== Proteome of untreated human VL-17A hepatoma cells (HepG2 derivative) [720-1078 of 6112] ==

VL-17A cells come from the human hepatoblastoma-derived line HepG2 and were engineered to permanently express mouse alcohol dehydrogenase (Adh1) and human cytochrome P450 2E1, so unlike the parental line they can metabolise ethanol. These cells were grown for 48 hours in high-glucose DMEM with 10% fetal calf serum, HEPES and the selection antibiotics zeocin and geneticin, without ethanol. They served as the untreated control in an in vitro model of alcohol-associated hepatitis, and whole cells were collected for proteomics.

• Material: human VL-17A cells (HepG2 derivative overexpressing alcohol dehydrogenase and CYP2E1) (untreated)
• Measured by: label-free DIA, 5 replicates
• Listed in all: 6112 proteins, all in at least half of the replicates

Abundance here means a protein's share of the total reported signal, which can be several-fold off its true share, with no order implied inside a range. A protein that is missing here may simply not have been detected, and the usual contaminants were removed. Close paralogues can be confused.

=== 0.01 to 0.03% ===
• A1CF
• AAAS
• ACADVL
• ACOT7
• ACSL4
• ACSS3
• ACTN1
• ADAR
• ADH5
• ADH7
• AFG3L2
• AGR2
• AHSA1
• AK1
• ANXA11
• ANXA3
• ANXA7
• AP3B1
• ARFGAP2
• ASF1B/ASF1A
• ATAD3A
• ATP1B3
• ATP2A2
• ATP6V1D
• ATP6V1F
• ATXN2L
• AUH
• BAIAP2
• BAX
• BCAM
• BCAP31
• BCAR1
• BCLAF1
• BID
• BSG
• BTF3
• BUB1
• BUD31
• BYSL
• CAND1
• CAP1
• CARHSP1
• CAT
• CFDP1
• CHMP1A
• CHMP2A
• CLTB
• CNOT3
• CNPY2
• COG1
• COLGALT1
• CPD
• CPLX2
• CRNKL1
• CRTAP
• CSTF2T
• CTPS1
• CWC15
• CYP27A1
• DBI
• DCTN1
• DCTN5
• DDX19A
• DDX46
• DEF6
• DENR
• DLD
• DNAJB1
• DNAJC7
• DNM2
• DSTN
• DYNC1H1
• ECH1
• ECHDC2
• ECPAS
• EHHADH
• EIF2S3
• EIF3I
• EIF4G1
• EIF5B
• ENDOG
• EPB41L2
• EPDR1
• EPHX1
• ESPN
• ESYT1
• F11R
• FAH
• FARSA
• FARSB
• FBL
• FIP1L1
• FLOT2
• FTCD
• FTSJ3
• GALE
• GATD3
• GCC1
• GFUS
• GGT1
• GNAI3
• GRSF1
• GSS
• GSTK1
• GTF2I
• HARS1
• HDGF
• HGS
• HIBCH
• HMGB2
• HMGB3
• HNRNPA0
• HNRNPH2
• HNRNPUL1
• HSD17B10
• HSDL2
• ILKAP
• ITGA6
• JPT2
• JUP
• KIF2C
• LAD1
• LAMP2
• LARP4
• LARS1
• LASP1
• LETM1
• LIN7C
• LMAN1
• LMNB2
• LRPAP1
• LSM6
• LSM7
• LUC7L3
• LYPLA2
• LZIC
• MACF1
• MAGED2
• MAP4
• MAP4K5
• MAT2B
• MCCC2
• MCM5
• MCRIP1
• METAP1
• MLEC
• MRPL12
• MRPL13
• MRPL15
• MRPL21
• MRPL41
• MRPL45
• MRPL50
• MRPS14
• MRPS22
• MRPS25
• MRPS28
• MRPS33
• MRTO4
• MTCH2
• MTDH
• MTIF2
• MYBBP1A
• MYDGF
• MYEF2
• MYH10
• MYL3
• MYL9
• NAA10
• NAXE
• NCSTN
• NDUFA6
• NDUFAF2
• NDUFB1
• NDUFB4
• NDUFB8
• NDUFB9
• NDUFC2
• NECTIN2
• NFKB2
• NHLRC2
• NIPSNAP2
• NMT1
• NOP14
• NOP16
• NOP2
• NOP56
• NOP9
• NPTN
• NSF
• NSUN2
• NT5C3A
• NTPCR
• NUBPL
• NUDT5
• NUP93
• NUTF2
• PAFAH1B1
• PAFAH1B3
• PAH
• PAPSS1
• PCNP
• PDCD10
• PDCD11
• PDCD6IP
• PFN2
• PGAM5
• PGC
• PGM2
• PIN1
• PITRM1
• PLBD2
• PLOD1
• PLS3
• PML
• PNN
• PNPO
• PNPT1
• POLR1C
• POTEJ
• PPM1G
• PPP1R12A
• PPP2R1A
• PRDX4
• PRKAR2A
• PRKRA
• PRPF31
• PRPF6
• PRRC2A
• PSMA6
• PSMA7
• PSMC4
• PSMC5
• PSMC6
• PSMD13
• PSMD4
• PSMD9
• PSPC1
• PYCR1
• PYCR2
• QARS1
• QKI
• RAB5C
• RAB7A
• RABAC1
• RABL6
• RAD23B
• RALB
• RANBP2
• RARS1
• RAVER1
• RBM17
• RBM25
• RBM4
• RCC2
• RFC4
• RNASET2
• RNF20
• RNF214
• RNF40
• RNH1
• RPL18A
• RPL37A
• RPS26
• RRP1
• RRP1B
• RRP9
• RUVBL1
• SAMHD1
• SARS2
• SBDS
• SDF4
• SEC16A
• SEC22B
• SEC23A
• SEC23IP
• SEPTIN2
• SF3B1
• SF3B6
• SFXN3
• SHTN1
• SLC1A5
• SLC3A2
• SLX9
• SMARCA4
• SMARCE1
• SNAP29
• SNRPA1
• SNRPE
• SNU13
• SNX1
• SNX12
• SNX15
• SNX2
• SOD2
• SON
• SORD
• SRSF5
• SSB
• SSR4
• ST6GAL1
• STAU1
• SUCLA2
• SUGT1
• SULT2A1
• SURF6
• TAF15
• TBL3
• TCEA3
• TCOF1
• TFAM
• TFPI
• TFRC
• THOC1
• TIAL1
• TIMM8A
• TMED10
• TMEM109
• TMOD3
• TMPO
• TMX1
• TMX2
• TNS3
• TOMM70
• TOR1AIP1
• TP53RK
• TPP1
• TPR
• TST
• TTC7A
• TUBB6
• TUBG1
• U2AF1
• U2AF2
• UBQLN1
• UBQLN2
• UBR4
• UFD1
• UGGT1
• UGP2
• UQCC2
• UQCRB
• UTP3
• VARS1
• VDAC3
• VGLL4
• VPS4B
• VWA8
• WARS1
• WDR18
• WRNIP1
• XRN2
• YWHAE
• YWHAQ
• YWHAZ
• ZFPL1
• ZMAT2
• ZNF207
• ZNF638